## XP_020939716.1 – perilipin-4 isoform X3 in Sus scrofa

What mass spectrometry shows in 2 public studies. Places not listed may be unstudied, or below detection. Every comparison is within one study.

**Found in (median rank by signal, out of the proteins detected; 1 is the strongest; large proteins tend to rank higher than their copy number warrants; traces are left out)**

• skeletal muscle (thigh)	no. 280 of 1700 (1 study)
• skeletal muscle (upper arm)	no. 300 of 1600 (1 study)
• triceps brachii muscle	no. 300 of 950 (1 study)
• skeletal muscle	no. 440 of 1800 (2 studies, 410 to 470)
• biceps femoris muscle	no. 430 of 910 (1 study)
• heart	no. 600 of 1300 (2 studies, 400 to 790)

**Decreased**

• skeletal muscle of domestic pigs; DMD exon 52 deletion vs wild type, younger than 1 week: 3.6× (n=4)